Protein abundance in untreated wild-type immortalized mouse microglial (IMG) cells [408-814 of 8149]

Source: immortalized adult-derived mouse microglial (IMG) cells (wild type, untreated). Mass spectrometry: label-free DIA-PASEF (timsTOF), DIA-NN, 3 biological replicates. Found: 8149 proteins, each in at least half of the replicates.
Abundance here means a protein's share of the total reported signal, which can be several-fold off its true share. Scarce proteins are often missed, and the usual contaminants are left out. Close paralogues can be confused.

Rank	Gene name	Name	Share (%)
408	Gnb1	Guanine nucleotide-binding protein G(I)/G(S)/G(T) subunit beta-1	0.058
409	Cacybp	Calcyclin-binding protein	0.058
410	Arpc5	Actin-related protein 2/3 complex subunit 5	0.057
411	Prdx4	Peroxiredoxin-4	0.057
412	Wdr1	WD repeat-containing protein 1	0.057
413	Pafah1b2	Platelet-activating factor acetylhydrolase IB subunit alpha2	0.057
414	Pck2	Phosphoenolpyruvate carboxykinase [GTP], mitochondrial	0.057
415	Psma7	Proteasome subunit alpha type-7	0.057
416	Btf3	Transcription factor BTF3	0.057
417	Oat	Ornithine aminotransferase, mitochondrial	0.056
418	Serpinb6	Serpin B6	0.056
419	Atp6v1b2	V-type proton ATPase subunit B, brain isoform	0.056
420	Ube2l3	Ubiquitin-conjugating enzyme E2 L3	0.056
421	Erh	Enhancer of rudimentary homolog	0.056
422	Gstm1	Glutathione S-transferase Mu 1	0.056
423	Snu13	NHP2-like protein 1	0.056
424	Scp2	Sterol carrier protein 2	0.056
425	Uqcrc2	Cytochrome b-c1 complex subunit 2, mitochondrial	0.056
426	Anpep	Aminopeptidase N	0.056
427	Acat1	Acetyl-CoA acetyltransferase, mitochondrial	0.055
428	Dync1h1	Cytoplasmic dynein 1 heavy chain 1	0.055
429	Fth1	Ferritin heavy chain	0.055
430	Anxa6	Annexin A6	0.055
431	Dld	Dihydrolipoyl dehydrogenase, mitochondrial	0.055
432	Snx5	Sorting nexin-5	0.055
433	Gsn	Gelsolin	0.055
434	Trim28	Transcription intermediary factor 1-beta	0.055
435	Cyb5r3	NADH-cytochrome b5 reductase 3	0.055
436	Tpd52	Tumor protein D52	0.055
437	Dlst	Dihydrolipoyllysine-residue succinyltransferase component of 2-oxoglutarate dehydrogenase complex, mitochondrial	0.054
438	Prep	Prolyl endopeptidase	0.054
439	Dpysl2	Dihydropyrimidinase-related protein 2	0.054
440	Anp32a	Acidic leucine-rich nuclear phosphoprotein 32 family member A	0.054
441	Tecr	Very-long-chain enoyl-CoA reductase	0.054
442	Aifm1	Apoptosis-inducing factor 1, mitochondrial	0.054
443	Snrpd2	Small nuclear ribonucleoprotein Sm D2	0.054
444	Mtpn	Myotrophin	0.054
445	Oxct1	Succinyl-CoA:3-ketoacid coenzyme A transferase 1, mitochondrial	0.054
446	Mrpl13	Large ribosomal subunit protein uL13m	0.053
447	Eif2s3x	Eukaryotic translation initiation factor 2 subunit 3, X-linked	0.053
448	Brwd3	Bromodomain and WD repeat-containing protein 3	0.053
449	Gnai2	Guanine nucleotide-binding protein G(i) subunit alpha-2	0.053
450	Hnrnph2	Heterogeneous nuclear ribonucleoprotein H2	0.053
451	Eif3l	Eukaryotic translation initiation factor 3 subunit L	0.053
452	Basp1	Brain acid soluble protein 1	0.053
453	Atp6v0d1	V-type proton ATPase subunit d 1	0.053
454	Ugt2b1	UDP-glucuronosyltransferase	0.053
455	Capza2	F-actin-capping protein subunit alpha-2	0.052
456	Rala	Ras-related protein Ral-A	0.052
457	Eif4b	Eukaryotic translation initiation factor 4B	0.052
458	Sumo2	Small ubiquitin-related modifier 2	0.052
459	Snrpb/Snrpn	Small nuclear ribonucleoprotein-associated protein B	0.052
460	Prpf19	Pre-mRNA-processing factor 19	0.052
461	Ahsa1	Activator of 90 kDa heat shock protein ATPase homolog 1	0.052
462	Strap	Serine-threonine kinase receptor-associated protein	0.052
463	U2af2	Splicing factor U2AF 65 kDa subunit	0.052
464	Eprs1	Bifunctional glutamate/proline--tRNA ligase	0.052
465	Hyou1	Hypoxia up-regulated protein 1	0.052
466	Rap1b	Ras-related protein Rap-1b	0.052
467	Pdia4	Protein disulfide-isomerase A4	0.052
468	Eif3a	Eukaryotic translation initiation factor 3 subunit A	0.051
469	Hadhb	Trifunctional enzyme subunit beta, mitochondrial	0.051
470	Suclg1	Succinate--CoA ligase [ADP/GDP-forming] subunit alpha, mitochondrial	0.051
471	Ptbp2	Polypyrimidine tract-binding protein 2	0.051
472	Atp5mg	ATP synthase F(0) complex subunit g, mitochondrial	0.051
473	Eif1ax	Eukaryotic translation initiation factor 1A, X-chromosomal	0.05
474	Sdhb	Succinate dehydrogenase [ubiquinone] iron-sulfur subunit, mitochondrial	0.05
475	Etf1	Eukaryotic peptide chain release factor subunit 1	0.05
476	Alyref	THO complex subunit 4	0.05
477	Adss2	Adenylosuccinate synthetase isozyme 2	0.05
478	Psmb7	Proteasome subunit beta type-7	0.05
479	Acly	ATP-citrate synthase	0.05
480	Rtn3	Reticulon-3	0.05
481	Prdx5	Peroxiredoxin-5, mitochondrial	0.05
482	Iars1	Isoleucine--tRNA ligase, cytoplasmic	0.05
483	Cox4i1	Cytochrome c oxidase subunit 4 isoform 1, mitochondrial	0.05
484	Elavl1	ELAV-like protein 1	0.049
485	Srsf1	Serine/arginine-rich splicing factor 1	0.049
486	Eif4h	Eukaryotic translation initiation factor 4H	0.049
487	Ranbp1	Ran-specific GTPase-activating protein	0.049
488	Dhx9	ATP-dependent RNA helicase A	0.049
489	Capza1	F-actin-capping protein subunit alpha-1	0.049
490	Cbx1	Chromobox protein homolog 1	0.049
491	Prps2	Ribose-phosphate pyrophosphokinase 2	0.049
492	Psmd2	26S proteasome non-ATPase regulatory subunit 2	0.049
493	Ostc	Oligosaccharyltransferase complex subunit OSTC	0.048
494	Txnl1	Thioredoxin-like protein 1	0.048
495	Hadha	Trifunctional enzyme subunit alpha, mitochondrial	0.048
496	Psma3	Proteasome subunit alpha type-3	0.048
497	Eif3b	Eukaryotic translation initiation factor 3 subunit B	0.048
498	Lasp1	LIM and SH3 domain protein 1	0.048
499	U2af1	Splicing factor U2AF 35 kDa subunit	0.048
500	Ywhab	14-3-3 protein beta/alpha	0.048
501	Psmb2	Proteasome subunit beta type-2	0.048
502	Anp32e	Acidic leucine-rich nuclear phosphoprotein 32 family member E	0.048
503	Arhgap18	Rho GTPase-activating protein 18	0.047
504	Gart	Trifunctional purine biosynthetic protein adenosine-3	0.047
505	Ugt1a7	UDP-glucuronosyltransferase 1A7	0.047
506	Snrpe	Small nuclear ribonucleoprotein E	0.047
507	Rpl34	Large ribosomal subunit protein eL34	0.047
508	Emb	Embigin	0.047
509	Hdlbp	Vigilin	0.047
510	Nans	N-acetylneuraminate-9-phosphate synthase	0.047
511	Ganab	Neutral alpha-glucosidase AB	0.047
512	Prmt1	Protein arginine N-methyltransferase 1	0.047
513	Acot7	Cytosolic acyl coenzyme A thioester hydrolase	0.047
514	Pdhb	Pyruvate dehydrogenase E1 component subunit beta, mitochondrial	0.047
515	Eloc	Elongin-C	0.047
516	Rbbp4	Histone-binding protein RBBP4	0.047
517	Api5	Apoptosis inhibitor 5	0.047
518	Ppid	Peptidyl-prolyl cis-trans isomerase D	0.047
519	Khsrp	Far upstream element-binding protein 2	0.047
520	Psmb4	Proteasome subunit beta type-4	0.047
521	Gna13	Guanine nucleotide-binding protein subunit alpha-13	0.047
522	Dhfr	Dihydrofolate reductase	0.046
523	Idh3a	Isocitrate dehydrogenase [NAD] subunit alpha, mitochondrial	0.046
524	Psma4	Proteasome subunit alpha type-4	0.046
525	Fermt3	Fermitin family homolog 3	0.046
526	Sdha	Succinate dehydrogenase [ubiquinone] flavoprotein subunit, mitochondrial	0.046
527	Eif4g1	Eukaryotic translation initiation factor 4 gamma 1	0.046
528	Ppp1cb	Serine/threonine-protein phosphatase PP1-beta catalytic subunit	0.046
529	Rab5c	Ras-related protein Rab-5C	0.046
530	Ewsr1	RNA-binding protein EWS	0.046
531	Sar1b	Small COPII coat GTPase SAR1B	0.046
532	Pafah1b1	Platelet-activating factor acetylhydrolase IB subunit beta	0.046
533	Matr3	Matrin-3	0.046
534	Aldh9a1	4-trimethylaminobutyraldehyde dehydrogenase	0.046
535	Glrx3	Glutaredoxin-3	0.046
536	Tmpo	Lamina-associated polypeptide 2, isoforms alpha/zeta	0.045
537	Uqcrc1	Cytochrome b-c1 complex subunit 1, mitochondrial	0.045
538	Golga2	Golgin subfamily A member 2	0.045
539	Hp1bp3	Heterochromatin protein 1-binding protein 3	0.045
540	Ufm1	Ubiquitin-fold modifier 1	0.045
541	Vwa5a	von Willebrand factor A domain-containing protein 5A	0.045
542	Ube2d3	Ubiquitin-conjugating enzyme E2 D3	0.045
543	Ctsa	Lysosomal protective protein	0.045
544	Dars1	Aspartate--tRNA ligase, cytoplasmic	0.045
545	Sec61b	Protein transport protein Sec61 subunit beta	0.045
546	Txnrd1	Thioredoxin reductase 1, cytoplasmic	0.044
547	Hadh	Hydroxyacyl-coenzyme A dehydrogenase, mitochondrial	0.044
548	Hsd17b12	Very-long-chain 3-oxoacyl-CoA reductase	0.044
549	Fkbp3	Peptidyl-prolyl cis-trans isomerase FKBP3	0.044
550	Lap3	Cytosol aminopeptidase	0.044
551	Atp6v1c1	V-type proton ATPase subunit C 1	0.044
552	Cse1l	Exportin-2	0.044
553	Mthfd1l	Monofunctional C1-tetrahydrofolate synthase, mitochondrial	0.044
554	M6pr	Cation-dependent mannose-6-phosphate receptor	0.044
555	Isyna1	Inositol-3-phosphate synthase 1	0.044
556	Ube2n	Ubiquitin-conjugating enzyme E2 N	0.043
557	Atp1a3	Sodium/potassium-transporting ATPase subunit alpha-3	0.043
558	Copb1	Coatomer subunit beta	0.043
559	Psmd14	26S proteasome non-ATPase regulatory subunit 14	0.043
560	Lars1	Leucine--tRNA ligase, cytoplasmic	0.043
561	Khdrbs1	KH domain-containing, RNA-binding, signal transduction-associated protein 1	0.043
562	Tmed10	Transmembrane emp24 domain-containing protein 10	0.042
563	Dynll1	Dynein light chain 1, cytoplasmic	0.042
564	Arl8b	ADP-ribosylation factor-like protein 8B	0.042
565	Cox5b	Cytochrome c oxidase subunit 5B, mitochondrial	0.042
566	Sod2	Superoxide dismutase [Mn], mitochondrial	0.042
567	Rps15	Small ribosomal subunit protein uS19	0.042
568	Snx2	Sorting nexin-2	0.042
569	Cyb5b	Cytochrome b5 type B	0.042
570	Hcls1	Hematopoietic lineage cell-specific protein	0.042
571	Tmed2	Transmembrane emp24 domain-containing protein 2	0.042
572	Stt3a	Dolichyl-diphosphooligosaccharide--protein glycosyltransferase subunit STT3A	0.042
573	Mpdu1	Mannose-P-dolichol utilization defect 1 protein	0.041
574	Ptprc	Receptor-type tyrosine-protein phosphatase C	0.041
575	Hdgf	Hepatoma-derived growth factor	0.041
576	Sfxn1	Sideroflexin-1	0.041
577	Hk2	Hexokinase-2	0.041
578	Psmb3	Proteasome subunit beta type-3	0.041
579	Tcirg1	V-type proton ATPase subunit a	0.041
580	Caprin1	Caprin-1	0.041
581	Ssr4	Translocon-associated protein subunit delta	0.041
582	Dusp3	Dual specificity protein phosphatase 3	0.041
583	Rab11b	Ras-related protein Rab-11B	0.041
584	Eif3f	Eukaryotic translation initiation factor 3 subunit F	0.041
585	Lmnb1	Lamin-B1	0.041
586	Atp5if1	ATPase inhibitor, mitochondrial	0.041
587	Ssrp1	FACT complex subunit SSRP1	0.04
588	Npc2	NPC intracellular cholesterol transporter 2	0.04
589	Yars	Tyrosine--tRNA ligase	0.04
590	Nop56	Nucleolar protein 56	0.04
591	Psmb5	Proteasome subunit beta type-5	0.04
592	Ruvbl2	RuvB-like 2	0.04
593	Septin2	Septin-2	0.04
594	Hnrnpa0	Heterogeneous nuclear ribonucleoprotein A0	0.04
595	Pmm2	Phosphomannomutase 2	0.04
596	Eif6	Eukaryotic translation initiation factor 6	0.039
597	Plin3	Perilipin-3	0.039
598	Mpp7	MAGUK p55 subfamily member 7	0.039
599	Eif1	Eukaryotic translation initiation factor 1	0.039
600	Bri3bp	BRI3-binding protein	0.039
601	Dnm1	Dynamin-1	0.039
602	Raly	RNA-binding protein Raly	0.039
603	Septin11	Septin-11	0.039
604	Nasp	Nuclear autoantigenic sperm protein	0.039
605	Cyb5a	Cytochrome b5	0.039
606	Anxa4	Annexin A4	0.039
607	Rad23b	UV excision repair protein RAD23 homolog B	0.039
608	Tars1	Threonine--tRNA ligase 1, cytoplasmic	0.039
609	Hpgds	Hematopoietic prostaglandin D synthase	0.039
610	Actn1	Alpha-actinin-1	0.039
611	Tcea1	Transcription elongation factor A protein 1	0.038
612	Rpgrip1	X-linked retinitis pigmentosa GTPase regulator-interacting protein 1	0.038
613	Rpl22l1	Ribosomal protein eL22-like 1	0.038
614	Acp1	Low molecular weight phosphotyrosine protein phosphatase	0.038
615	Atp6v1e1	V-type proton ATPase subunit E 1	0.038
616	Aars1	Alanine--tRNA ligase, cytoplasmic	0.038
617	Mapre1	Microtubule-associated protein RP/EB family member 1	0.038
618	Tmed9	Transmembrane emp24 domain-containing protein 9	0.038
619	Golga4	Golgin subfamily A member 4	0.038
620	Npm3	Nucleoplasmin-3	0.038
621	Srsf6	Serine/arginine-rich splicing factor 6	0.038
622	Txndc5	Thioredoxin domain-containing protein 5	0.038
623	Rab14	Ras-related protein Rab-14	0.038
624	Uchl3	Ubiquitin carboxyl-terminal hydrolase isozyme L3	0.038
625	Vps4b	Vacuolar protein sorting-associated protein 4B	0.038
626	Snrpg	Small nuclear ribonucleoprotein G	0.038
627	Psma2	Proteasome subunit alpha type-2	0.038
628	Aldoc	Fructose-bisphosphate aldolase C	0.038
629	Eif4a3	Eukaryotic initiation factor 4A-III	0.038
630	Pdha1	Pyruvate dehydrogenase E1 component subunit alpha, somatic form, mitochondrial	0.038
631	Pitpna	Phosphatidylinositol transfer protein alpha isoform	0.038
632	Cad	Multifunctional protein CAD	0.037
633	Nsfl1c	NSFL1 cofactor p47	0.037
634	Nop58	Nucleolar protein 58	0.037
635	Nsun2	RNA cytosine C(5)-methyltransferase NSUN2	0.037
636	Pfkl	ATP-dependent 6-phosphofructokinase, liver type	0.037
637	Rps26	Small ribosomal subunit protein eS26	0.037
638	Trmt10b	tRNA methyltransferase 10 homolog B	0.037
639	Fdps	Farnesyl pyrophosphate synthase	0.037
640	Sf3b1	Splicing factor 3B subunit 1	0.037
641	Psmc1	26S proteasome regulatory subunit 4	0.037
642	Slc3a2	Amino acid transporter heavy chain SLC3A2	0.037
643	Grn	Progranulin	0.037
644	Spr	Sepiapterin reductase	0.037
645	Usp5	Ubiquitin carboxyl-terminal hydrolase 5	0.037
646	Lrpap1	Alpha-2-macroglobulin receptor-associated protein	0.037
647	Mtatp8	ATP synthase F(0) complex subunit 8	0.037
648	Coq6	Ubiquinone biosynthesis monooxygenase COQ6, mitochondrial	0.037
649	Eif3h	Eukaryotic translation initiation factor 3 subunit H	0.036
650	Pls3	Plastin-3	0.036
651	Farsb	Phenylalanine--tRNA ligase beta subunit	0.036
652	Psmd3	26S proteasome non-ATPase regulatory subunit 3	0.036
653	Cycs	Cytochrome c, somatic	0.036
654	Plek	Pleckstrin	0.036
655	Slc1a5	Neutral amino acid transporter B(0)	0.036
656	Ube2v1	Ubiquitin-conjugating enzyme E2 variant 1	0.036
657	Ube2v2	Ubiquitin-conjugating enzyme E2 variant 2	0.036
658	Sf3b3	Splicing factor 3B subunit 3	0.036
659	Psmc2	26S proteasome regulatory subunit 7	0.036
660	Cd9	CD9 antigen	0.036
661	Mgst1	Microsomal glutathione S-transferase 1	0.036
662	Tm9sf3	Transmembrane 9 superfamily member 3	0.036
663	Rin3	Ras and Rab interactor 3	0.036
664	Zhx1	Zinc fingers and homeoboxes protein 1	0.036
665	Steap3	Metalloreductase STEAP3	0.035
666	Creg1	Protein CREG1	0.035
667	Itgb2	Integrin beta-2	0.035
668	Psmc5	26S proteasome regulatory subunit 8	0.035
669	Copg1	Coatomer subunit gamma-1	0.035
670	Echs1	Enoyl-CoA hydratase, mitochondrial	0.035
671	Dhx15	ATP-dependent RNA helicase DHX15	0.035
672	Mthfd1	C-1-tetrahydrofolate synthase, cytoplasmic	0.035
673	Vps35	Vacuolar protein sorting-associated protein 35	0.035
674	Galk1	Galactokinase	0.035
675	Qars1	Glutamine--tRNA ligase	0.035
676	Akr1e2	1,5-anhydro-D-fructose reductase	0.035
677	Snrpd1	Small nuclear ribonucleoprotein Sm D1	0.034
678	Psmb6	Proteasome subunit beta type-6	0.034
679	Cct6b	T-complex protein 1 subunit zeta-2	0.034
680	Sec23b	Protein transport protein Sec23B	0.034
681	Prkcsh	Glucosidase 2 subunit beta	0.034
682	Pnp	Purine nucleoside phosphorylase	0.034
683	Dek	Protein DEK	0.034
684	Hdac2	Histone deacetylase 2	0.034
685	Arl1	ADP-ribosylation factor-like protein 1	0.034
686	Sdf2l1	Stromal cell-derived factor 2-like protein 1	0.034
687	Srrm2	Serine/arginine repetitive matrix protein 2	0.034
688	Dlat	Dihydrolipoyllysine-residue acetyltransferase component of pyruvate dehydrogenase complex, mitochondrial	0.034
689	Ola1	Obg-like ATPase 1	0.034
690	Nampt	Nicotinamide phosphoribosyltransferase	0.034
691	Atp5pd	ATP synthase peripheral stalk subunit d, mitochondrial	0.034
692	Srsf2	Serine/arginine-rich splicing factor 2	0.034
693	Lpxn	Leupaxin	0.034
694	Hexa	Beta-hexosaminidase subunit alpha	0.033
695	Kifap3	Kinesin-associated protein 3	0.033
696	Slc25a13	Electrogenic aspartate/glutamate antiporter SLC25A13, mitochondrial	0.033
697	Rab10	Ras-related protein Rab-10	0.033
698	Suclg2	Succinate--CoA ligase [GDP-forming] subunit beta, mitochondrial	0.033
699	Macroh2a1	Core histone macro-H2A.1	0.033
700	Arpc3	Actin-related protein 2/3 complex subunit 3	0.033
701	Eif1b	Eukaryotic translation initiation factor 1b	0.033
702	Ide	Insulin-degrading enzyme	0.033
703	Ndufa3	NADH dehydrogenase [ubiquinone] 1 alpha subcomplex subunit 3	0.033
704	Psmc6	26S proteasome regulatory subunit 10B	0.033
705	Hmgn2	Non-histone chromosomal protein HMG-17	0.033
706	Ddx17	Probable ATP-dependent RNA helicase DDX17	0.033
707	Eif3j1	Eukaryotic translation initiation factor 3 subunit J-A	0.033
708	Psmd11	26S proteasome non-ATPase regulatory subunit 11	0.033
709	Copa	Coatomer subunit alpha	0.033
710	Hnrnpll	Heterogeneous nuclear ribonucleoprotein L-like	0.033
711	Mars1	Methionine--tRNA ligase, cytoplasmic	0.032
712	Prps1	Ribose-phosphate pyrophosphokinase 1	0.032
713	Bub3	Mitotic checkpoint protein BUB3	0.032
714	Qdpr	Dihydropteridine reductase	0.032
715	Fen1	Flap endonuclease 1	0.032
716	Sarnp	SAP domain-containing ribonucleoprotein	0.032
717	Rab6a	Ras-related protein Rab-6A	0.032
718	Dad1	Dolichyl-diphosphooligosaccharide--protein glycosyltransferase subunit DAD1	0.032
719	Nudt5	ADP-sugar pyrophosphatase	0.032
720	Vps18	Vacuolar protein sorting-associated protein 18 homolog	0.032
721	Atp5mk	ATP synthase F(0) complex subunit k, mitochondrial	0.032
722	Cotl1	Coactosin-like protein	0.032
723	Abcf1	ATP-binding cassette sub-family F member 1	0.032
724	Txndc17	Thioredoxin domain-containing protein 17	0.032
725	Lipa	Lysosomal acid lipase/cholesteryl ester hydrolase	0.032
726	Kat2a	Histone acetyltransferase KAT2A	0.032
727	Asph	Aspartyl/asparaginyl beta-hydroxylase	0.032
728	Cox5a	Cytochrome c oxidase subunit 5A, mitochondrial	0.032
729	Abce1	ATP-binding cassette sub-family E member 1	0.032
730	Pygb	Glycogen phosphorylase, brain form	0.031
731	Myg1	MYG1 exonuclease	0.031
732	Pdxk	Pyridoxal kinase	0.031
733	Acaa2	3-ketoacyl-CoA thiolase, mitochondrial	0.031
734	Ilf3	Interleukin enhancer-binding factor 3	0.031
735	Pitpnb	Phosphatidylinositol transfer protein beta isoform	0.031
736	Nifk	MKI67 FHA domain-interacting nucleolar phosphoprotein	0.031
737	Mapk1	Mitogen-activated protein kinase 1	0.031
738	Idh3b	Isocitrate dehydrogenase	0.031
739	Immt	MICOS complex subunit Mic60	0.031
740	Mtap	S-methyl-5'-thioadenosine phosphorylase	0.031
741	Vapa	Vesicle-associated membrane protein-associated protein A	0.031
742	Rnpep	Aminopeptidase B	0.031
743	Hace1	E3 ubiquitin-protein ligase HACE1	0.031
744	Cat	Catalase	0.031
745	Ehd4	EH domain-containing protein 4	0.031
746	Timm44	Mitochondrial import inner membrane translocase subunit TIM44	0.031
747	Psmd4	26S proteasome non-ATPase regulatory subunit 4	0.031
748	Rpl38	Large ribosomal subunit protein eL38	0.031
749	Eif3d	Eukaryotic translation initiation factor 3 subunit D	0.031
750	Psmc3	26S proteasome regulatory subunit 6A	0.031
751	Ftl1	Ferritin light chain 1	0.031
752	Arhgap1	Rho GTPase-activating protein 1	0.03
753	Eif2a	Eukaryotic translation initiation factor 2A	0.03
754	Srsf11	Serine and arginine-rich-splicing factor 11	0.03
755	Acsl4	Long-chain-fatty-acid--CoA ligase 4	0.03
756	Gde1	Glycerophosphodiester phosphodiesterase 1	0.03
757	Ap2m1	AP-2 complex subunit mu	0.03
758	Vps13c	Intermembrane lipid transfer protein VPS13C	0.03
759	Emc2	ER membrane protein complex subunit 2	0.03
760	Asah1	Acid ceramidase	0.03
761	Cand1	Cullin-associated NEDD8-dissociated protein 1	0.03
762	Ppp2ca	Serine/threonine-protein phosphatase 2A catalytic subunit alpha isoform	0.03
763	Atp5pb	ATP synthase peripheral stalk subunit b, mitochondrial	0.03
764	Arl6ip5	PRA1 family protein 3	0.03
765	Fubp1	Far upstream element-binding protein 1	0.03
766	Evi5l	Ecotropic viral integration site 5-like	0.03
767	Lrpprc	Leucine-rich PPR motif-containing protein, mitochondrial	0.03
768	Spcs1	Signal peptidase complex subunit 1	0.03
769	Scpep1	Retinoid-inducible serine carboxypeptidase	0.03
770	Sub1	Activated RNA polymerase II transcriptional coactivator p15	0.03
771	Hsph1	Heat shock protein 105 kDa	0.03
772	Tnpo1	Transportin-1	0.03
773	Me2	NAD-dependent malic enzyme, mitochondrial	0.03
774	Ap2b1	AP-2 complex subunit beta	0.03
775	Arf4	ADP-ribosylation factor 4	0.03
776	Ipo7	Importin-7	0.03
777	Hnrnpr	Heterogeneous nuclear ribonucleoprotein R	0.03
778	Rab2a	Ras-related protein Rab-2A	0.029
779	Stmn2	Stathmin-2	0.029
780	Lonp1	Lon protease homolog, mitochondrial	0.029
781	Supt16h	FACT complex subunit SPT16	0.029
782	Psmd1	26S proteasome non-ATPase regulatory subunit 1	0.029
783	Mcm5	DNA replication licensing factor MCM5	0.029
784	Slc16a1	Monocarboxylate transporter 1	0.029
785	Rragc	Ras-related GTP-binding protein C	0.029
786	Ube2d1	Ubiquitin-conjugating enzyme E2 D1	0.029
787	Aldh18a1	Delta-1-pyrroline-5-carboxylate synthase	0.029
788	Rbm14	RNA-binding protein 14	0.029
789	Sqstm1	Sequestosome-1	0.029
790	Itpa	Inosine triphosphate pyrophosphatase	0.029
791	Epb41l2	Band 4.1-like protein 2	0.029
792	Cpsf3	Cleavage and polyadenylation specificity factor subunit 3	0.029
793	Mta2	Metastasis-associated protein MTA2	0.029
794	Srprb	Signal recognition particle receptor subunit beta	0.029
795	Rtcb	RNA-splicing ligase RtcB homolog	0.029
796	Psmd13	26S proteasome non-ATPase regulatory subunit 13	0.029
797	Septin7	Septin-7	0.029
798	Tmod3	Tropomodulin-3	0.029
799	Pabpc4	Polyadenylate-binding protein	0.029
800	Mlec	Malectin	0.029
801	Ncf2	Neutrophil cytosol factor 2	0.029
802	Ephx1	Epoxide hydrolase 1	0.029
803	Usp39	Ubiquitin carboxyl-terminal hydrolase 39	0.029
804	Ugp2	UTP--glucose-1-phosphate uridylyltransferase	0.029
805	Sec11a	Signal peptidase complex catalytic subunit SEC11A	0.029
806	Gnai3	Guanine nucleotide-binding protein G(i) subunit alpha-3	0.029
807	Slc25a1	Tricarboxylate transport protein, mitochondrial	0.029
808	Eif3m	Eukaryotic translation initiation factor 3 subunit M	0.028
809	Rbm8a	RNA-binding protein 8A	0.028
810	Eif5b	Eukaryotic translation initiation factor 5B	0.028
811	Aimp1	Aminoacyl tRNA synthase complex-interacting multifunctional protein 1	0.028
812	Plaa	Phospholipase A-2-activating protein	0.028
813	Ctsc	Dipeptidyl peptidase 1	0.028
814	Rab8b	Ras-related protein Rab-8B	0.028